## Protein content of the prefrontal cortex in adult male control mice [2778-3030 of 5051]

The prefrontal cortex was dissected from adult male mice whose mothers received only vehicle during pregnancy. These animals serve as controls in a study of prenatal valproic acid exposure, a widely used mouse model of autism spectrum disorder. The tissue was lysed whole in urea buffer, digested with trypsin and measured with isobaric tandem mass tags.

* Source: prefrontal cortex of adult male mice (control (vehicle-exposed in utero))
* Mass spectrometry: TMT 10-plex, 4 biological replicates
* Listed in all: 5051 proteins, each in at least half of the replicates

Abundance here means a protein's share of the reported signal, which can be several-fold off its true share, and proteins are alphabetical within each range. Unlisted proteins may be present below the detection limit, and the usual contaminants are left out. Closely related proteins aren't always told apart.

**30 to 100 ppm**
gene	protein_id	protein
Abhd6	Q8R2Y0	Monoacylglycerol lipase ABHD6
Acaa1a	Q921H8	3-ketoacyl-CoA thiolase A, peroxisomal
Acp1	Q9D358	Low molecular weight phosphotyrosine protein phosphatase
Acsl5	Q8JZR0	Long-chain-fatty-acid--CoA ligase 5
Actr1a	P61164	Alpha-centractin
Ahsa2	Q8N9S3	Activator of 90 kDa heat shock protein ATPase homolog 2
Ak2	Q9WTP6	Adenylate kinase 2, mitochondrial
Akap8l	Q9R0L7	A-kinase anchor protein 8-like
Alpl	P09242	Alkaline phosphatase, tissue-nonspecific isozyme
Ankrd17	Q99NH0	Ankyrin repeat domain-containing protein 17
Anpep	P97449	Aminopeptidase N
Apbb1	Q9QXJ1	Amyloid beta precursor protein binding family B member 1
Appl2	Q8K3G9	DCC-interacting protein 13-beta
Arf4	P61750	ADP-ribosylation factor 4
Arl6	O88848	ADP-ribosylation factor-like protein 6
Armt1	A6H630	Damage-control phosphatase ARMT1
Asic1	Q6NXK8	Acid-sensing ion channel 1
Astn2	Q80Z10	Astrotactin-2
Atad1	Q9D5T0	Outer mitochondrial transmembrane helix translocase
Ate1	Q9Z2A5	Arginyl-tRNA--protein transferase 1
Atg16l1	Q8C0J2	Autophagy-related protein 16-1
Atg7	Q9D906	Ubiquitin-like modifier-activating enzyme ATG7
Babam2	Q8K3W0	BRISC and BRCA1-A complex member 2
Bcl2l13	P59017	Bcl-2-like protein 13
Calu	O35887	Calumenin
Carmil2	Q3V3V9	Capping protein, Arp2/3 and myosin-I linker protein 2
Cars2	Q8BYM8	Probable cysteine--tRNA ligase, mitochondrial
Ccar1	Q8CH18	Cell division cycle and apoptosis regulator protein 1
Ccdc136	Q3TVA9	Coiled-coil domain-containing protein 136
Ccdc51	Q3URS9	Mitochondrial potassium channel
Cdc16	Q8R349	Cell division cycle protein 16 homolog
Cdc23	Q8BGZ4	Cell division cycle protein 23 homolog
Chchd4	Q8VEA4	Mitochondrial intermembrane space import and assembly protein 40
Clcn4	Q61418	H(+)/Cl(-) exchange transporter 4
Clec16a	Q80U30	Protein CLEC16A
Cmpk2	Q3U5Q7	UMP-CMP kinase 2, mitochondrial
Cnot3	Q8K0V4	CCR4-NOT transcription complex subunit 3
Cntnap4	Q99P47	Contactin-associated protein-like 4
Col1a1	P11087	Collagen alpha-1(I) chain
Cops7b	Q8BV13	COP9 signalosome complex subunit 7b
Cpsf7	Q8BTV2	Cleavage and polyadenylation specificity factor subunit 7
Cpt1a	P97742	Carnitine O-palmitoyltransferase 1, liver isoform
Cpt1c	Q8BGD5	Palmitoyl thioesterase CPT1C
Crtac1	Q8R555	Cartilage acidic protein 1
Csnk1a1	Q8BK63	Casein kinase I isoform alpha
Ctsf	Q9R013	Cathepsin F
Dcxr	Q91X52	L-xylulose reductase
Ddhd2	Q80Y98	Triacylglycerol hydrolase DDHD2
Ddrgk1	Q80WW9	DDRGK domain-containing protein 1
Dffa	O54786	DNA fragmentation factor subunit alpha
Dip2a	Q8BWT5	Disco-interacting protein 2 homolog A
Dnajb14	Q149L6	DnaJ homolog subfamily B member 14
Dnm2	P39054	Dynamin-2
Dr1	Q91WV0	Protein Dr1
Efnb3	O35393	Ephrin-B3
Egfr	Q01279	Epidermal growth factor receptor
Eif2b5	Q8CHW4	Translation initiation factor eIF2B subunit epsilon
Eif3i	Q9QZD9	Eukaryotic translation initiation factor 3 subunit I
Eif6	O55135	Eukaryotic translation initiation factor 6
Eloc	P83940	Elongin-C
Emc8	O70378	ER membrane protein complex subunit 8
Enoph1	Q8BGB7	Enolase-phosphatase E1
Epdr1	Q99M71	Mammalian ependymin-related protein 1
Ero1a	Q8R180	ERO1-like protein alpha
Faf1	P54731	FAS-associated factor 1
Fahd2a	Q3TC72	Oxaloacetate tautomerase Fahd2a, mitochondrial
Fam131b	Q3TY60	Protein FAM131B
Fam91a1	Q3UVG3	Protein FAM91A1
Fbxo2	Q80UW2	F-box only protein 2
Fn1	P11276	Fibronectin
Fn3krp	Q8K274	Ketosamine-3-kinase
Fth1	P09528	Ferritin heavy chain
Galk1	Q9R0N0	Galactokinase
Gatd1	Q8BFQ8	Glutamine amidotransferase-like class 1 domain-containing protein 1
Gcc2	Q8CHG3	GRIP and coiled-coil domain-containing protein 2
Gigyf2	Q6Y7W8	GRB10-interacting GYF protein 2
Gmpr	Q9DCZ1	GMP reductase 1
Gng5	Q80SZ7	Guanine nucleotide-binding protein G(I)/G(S)/G(O) subunit gamma-5
Gnpda1	O88958	Glucosamine-6-phosphate deaminase 1
Golph3	Q9CRA5	Golgi phosphoprotein 3
Gpc4	P51655	Glypican-4
Grid1	Q61627	Glutamate receptor ionotropic, delta-1
Gsk3a	Q2NL51	Glycogen synthase kinase-3 alpha
Gtpbp1	O08582	GTP-binding protein 1
H1-4	P43274	Histone H1.4
Haghl	Q9DB32	Hydroxyacylglutathione hydrolase-like protein
Hbb-bs	A8DUK4	Beta-globin
Hcn2	O88703	Potassium/sodium hyperpolarization-activated cyclic nucleotide-gated channel 2
Heatr5b	Q8C547	HEAT repeat-containing protein 5B
Hectd1	Q69ZR2	E3 ubiquitin-protein ligase HECTD1
Hint3	Q9CPS6	Adenosine 5'-monophosphoramidase HINT3
Hmgb2	P30681	High mobility group protein B2
Hmx3/Hmx1	P42581	Homeobox protein HMX3
Igf2r	Q07113	Cation-independent mannose-6-phosphate receptor
Ipcef1	Q5DU31	Interactor protein for cytohesin exchange factors 1
Isoc2a	P85094	Isochorismatase domain-containing protein 2A
Isyna1	Q9JHU9	Inositol-3-phosphate synthase 1
Itgb8	Q0VBD0	Integrin beta-8
Jakmip1	Q8BVL9	Janus kinase and microtubule-interacting protein 1
Kpna6	O35345	Importin subunit alpha-7
Ksr2	Q3UVC0	Kinase suppressor of Ras 2
Lamp1	P11438	Lysosome-associated membrane glycoprotein 1
Llgl1	Q80Y17	Lethal(2) giant larvae protein homolog 1
Lman2	Q9DBH5	Vesicular integral-membrane protein VIP36
Lmbrd1	Q8K0B2	Lysosomal cobalamin transport escort protein LMBD1
Lpgat1	Q91YX5	Acyl-CoA:lysophosphatidylglycerol acyltransferase 1
Lrrtm4	Q80XG9	Leucine-rich repeat transmembrane neuronal protein 4
Maea	Q4VC33	E3 ubiquitin-protein transferase MAEA
Maged1	Q9QYH6	Melanoma-associated antigen D1
Man2c1	Q91W89	Alpha-mannosidase 2C1
Map2k7	Q8CE90	Dual specificity mitogen-activated protein kinase kinase 7
Mast3	Q3U214	Microtubule-associated serine/threonine-protein kinase 3
Mblac2	Q8BL86	Acyl-coenzyme A thioesterase MBLAC2
Me2	Q99KE1	NAD-dependent malic enzyme, mitochondrial
Mgrn1	Q9D074	E3 ubiquitin-protein ligase MGRN1
Minpp1	Q9Z2L6	Multiple inositol polyphosphate phosphatase 1
Mob4	Q6PEB6	MOB-like protein phocein
Mogs	Q80UM7	Mannosyl-oligosaccharide glucosidase
Mpi	Q924M7	Mannose-6-phosphate isomerase
Mrpl15	Q9CPR5	Large ribosomal subunit protein uL15m
Mrpl24	Q9CQ06	Large ribosomal subunit protein uL24m
Mrpl44	Q9CY73	Large ribosomal subunit protein mL44
Mrpl53	Q9D1H8	Large ribosomal subunit protein mL53
Mrps27	Q8BK72	Small ribosomal subunit protein mS27
Msi2	Q920Q6	RNA-binding protein Musashi homolog 2
Mtmr6	Q8VE11	Phosphatidylinositol-3,5-bisphosphate 3-phosphatase MTMR6
Mvd	Q99JF5	Diphosphomevalonate decarboxylase
Myg1	Q9JK81	MYG1 exonuclease
Mylk	Q6PDN3	Myosin light chain kinase, smooth muscle
Nagk	Q9QZ08	N-acetyl-D-glucosamine kinase
Nasp	Q99MD9	Nuclear autoantigenic sperm protein
Naxe	Q8K4Z3	NAD(P)H-hydrate epimerase
Ndrg3	Q9QYF9	Protein NDRG3
Necab1	Q8BG18	N-terminal EF-hand calcium-binding protein 1
Nid2	O88322	Nidogen-2
Nop56	Q9D6Z1	Nucleolar protein 56
Nt5c2	Q3V1L4	Cytosolic purine 5'-nucleotidase
Nt5c3b	Q3UFY7	7-methylguanosine phosphate-specific 5'-nucleotidase
Nutf2	P61971	Nuclear transport factor 2
Ogfod1	Q3U0K8	Prolyl 3-hydroxylase OGFOD1
Parp1	P11103	Poly [ADP-ribose] polymerase 1
Pde4a	O89084	3',5'-cyclic-AMP phosphodiesterase 4A
Pi4k2a	Q2TBE6	Phosphatidylinositol 4-kinase type 2-alpha
Pik3r4	Q8VD65	Phosphoinositide 3-kinase regulatory subunit 4
Pip4p1	Q3TWL2	Type 1 phosphatidylinositol 4,5-bisphosphate 4-phosphatase
Pisd	Q8BSF4	Phosphatidylserine decarboxylase proenzyme, mitochondrial
Pkia	P63248	cAMP-dependent protein kinase inhibitor alpha
Pnkd	Q69ZP3	Probable thioesterase PNKD
Podxl	Q9R0M4	Podocalyxin
Poglut1	Q8BYB9	Protein O-glucosyltransferase 1
Poldip3	Q8BG81	Polymerase delta-interacting protein 3
Ppat	Q8CIH9	Amidophosphoribosyltransferase
Prpsap2	Q8R574	Phosphoribosyl pyrophosphate synthase-associated protein 2
Prrc2b	Q7TPM1	Protein PRRC2B
Prrt1	O35449	Proline-rich transmembrane protein 1
Psph	Q99LS3	Phosphoserine phosphatase
Ptcd2	Q8R3K3	Pentatricopeptide repeat-containing protein 2, mitochondrial
Ptgfrn	Q9WV91	Prostaglandin F2 receptor negative regulator
Rab27b	Q99P58	Ras-related protein Rab-27B
Rab31	Q921E2	Ras-related protein Rab-31
Rabgap1l	A6H6A9	Rab GTPase-activating protein 1-like
Rabif	Q91X96	Guanine nucleotide exchange factor MSS4
Ralyl	Q8BTF8	RNA-binding Raly-like protein
Rasgrf2	P70392	Ras-specific guanine nucleotide-releasing factor 2
Rbm22	Q8BHS3	Pre-mRNA-splicing factor RBM22
Rbsn	Q80Y56	Rabenosyn-5
Rcan1	Q9JHG6	Calcipressin-1
Rcn2	Q8BP92	Reticulocalbin-2
Rgs10	Q9CQE5	Regulator of G-protein signaling 10
Rlbp1	Q9Z275	Retinaldehyde-binding protein 1
Rnf40	Q3U319	E3 ubiquitin-protein ligase BRE1B
Robo1	O89026	Roundabout homolog 1
Rpa1	Q8VEE4	Replication protein A 70 kDa DNA-binding subunit
Rpl22l1	Q9D7S7	Ribosomal protein eL22-like 1
Rps29	P62274	Small ribosomal subunit protein uS14
Rps6ka5	Q8C050	Ribosomal protein S6 kinase alpha-5
Rragc/Rragd	Q99K70	Ras-related GTP-binding protein C
S1pr1	O08530	Sphingosine 1-phosphate receptor 1
Sart3	Q9JLI8	Spliceosome associated factor 3, U4/U6 recycling protein
Scg5	P12961	Neuroendocrine protein 7B2
Scrn3	Q3TMH2	Secernin-3
Sdc4	O35988	Syndecan-4
Sec16a	E9QAT4	Protein transport protein Sec16A
Sec61a2	Q9JLR1	Protein transport protein Sec61 subunit alpha isoform 2
Seh1l	Q8R2U0	Nucleoporin SEH1
Serpinc1	P32261	Antithrombin-III
Setd3	Q91WC0	Actin-histidine N-methyltransferase
Sh3bgrl	Q9JJU8	Adapter Sh3bgrl
Shfl	Q8CAK3	Shiftless antiviral inhibitor of ribosomal frameshifting protein homolog
Sirpb1c	K7N6K7	Signal-regulatory protein beta 1C
Skic8	Q9ERF3	Superkiller complex protein 8
Slc15a2	Q9ES07	Solute carrier family 15 member 2
Slc17a6	Q8BLE7	Vesicular glutamate transporter 2
Slc23a2	Q9EPR4	Solute carrier family 23 member 2
Slc39a12	Q5FWH7	Zinc transporter ZIP12
Slc9a6	A1L3P4	Sodium/hydrogen exchanger 6
Slmap	Q3URD3	Sarcolemmal membrane-associated protein
Snf8	Q9CZ28	Vacuolar-sorting protein SNF8
Snrpd3	P62320	Small nuclear ribonucleoprotein Sm D3
Snx15	Q91WE1	Sorting nexin-15
Sos1	Q62245	Son of sevenless homolog 1
Spag7	Q7TNE3	Sperm-associated antigen 7
Srsf10	Q9R0U0	Serine/arginine-rich splicing factor 10
Stat1	P42225	Signal transducer and activator of transcription 1
Stat3	P42227	Signal transducer and activator of transcription 3
Stk11	Q9WTK7	Serine/threonine-protein kinase STK11
Stk25	Q9Z2W1	Serine/threonine-protein kinase 25
Strbp	Q91WM1	Spermatid perinuclear RNA-binding protein
Strn3	Q9ERG2	Striatin-3
Stum	Q0VBF8	Protein stum homolog
Sumo1	P63166	Small ubiquitin-related modifier 1
Svop	Q8BFT9	Synaptic vesicle 2-related protein
Synj2bp	Q9D6K5	Synaptojanin-2-binding protein
Synm	Q70IV5	Synemin
Synpr	Q8BGN8	Synaptoporin
Syt5	Q9R0N5	Synaptotagmin-5
Tango2	P54797	Transport and Golgi organization 2 homolog
Tbc1d17	Q8BYH7	TBC1 domain family member 17
Tbcc	Q8VCN9	Tubulin-specific chaperone C
Tbl1x	Q9QXE7	F-box-like/WD repeat-containing protein TBL1X
Tcp11l1	Q8BTG3	T-complex protein 11-like protein 1
Tex2	Q6ZPJ0	Testis-expressed protein 2
Tex264	E9Q137	Testis-expressed protein 264 homolog
Them4	Q3UUI3	Acyl-coenzyme A thioesterase THEM4
Tiprl	Q8BH58	TIP41-like protein
Tmeff1	Q6PFE7	Tomoregulin-1
Tmem121b	Q99MX7	Transmembrane protein 121B
Tmem33	Q9CR67	Transmembrane protein 33
Tmem38a	Q3TMP8	Trimeric intracellular cation channel type A
Tns1	E9Q0S6	Tensin-1
Tom1	O88746	Target of Myb1 membrane trafficking protein
Tpd52l2	Q9CYZ2	Tumor protein D54
Trappc12	Q8K2L8	Trafficking protein particle complex subunit 12
Trappc2l	Q9JME7	Trafficking protein particle complex subunit 2-like protein
Trim46	Q7TNM2	Tripartite motif-containing protein 46
Tsr2	Q8C8T8	Pre-rRNA-processing protein TSR2 homolog
Tusc2	Q9WVF8	Tumor suppressor candidate 2
Txndc17	Q9CQM5	Thioredoxin domain-containing protein 17
Txndc9	Q9CQ79	Thioredoxin domain-containing protein 9
Ubash3b	Q8BGG7	Ubiquitin-associated and SH3 domain-containing protein B
Ube2d3	P61079	Ubiquitin-conjugating enzyme E2 D3
Usp24	B1AY13	Ubiquitin carboxyl-terminal hydrolase 24
Vps16	Q920Q4	Vacuolar protein sorting-associated protein 16 homolog
Wars2	Q9CYK1	Tryptophan--tRNA ligase, mitochondrial
Washc5	Q8C2E7	WASH complex subunit 5
Xkr4	Q5GH67	XK-related protein 4
Xrcc1	Q60596	DNA repair protein XRCC1
Yars2	Q8BYL4	Tyrosine--tRNA ligase, mitochondrial
Yes1	Q04736	Tyrosine-protein kinase Yes
Zc3h15	Q3TIV5	Zinc finger CCCH domain-containing protein 15
Zer1	Q80ZJ6	Protein zer-1 homolog
Znf326	O88291	DBIRD complex subunit ZNF326
Znf330	Q922H9	Zinc finger protein 330